XOAT11 – Probable xylan O-acetyltransferase 11 in Oryza sativa

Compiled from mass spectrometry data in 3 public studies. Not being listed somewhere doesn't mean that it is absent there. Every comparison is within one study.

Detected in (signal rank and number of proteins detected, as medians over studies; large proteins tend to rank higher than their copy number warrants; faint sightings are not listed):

• leaf: #1700 of 5400 (2 studies, 1400 to 1900)
• shoot: #1900 of 4300 (1 study)
• shoot (Oryza sativa with Rhizoctonia solani): #1900 of 4300 (1 study)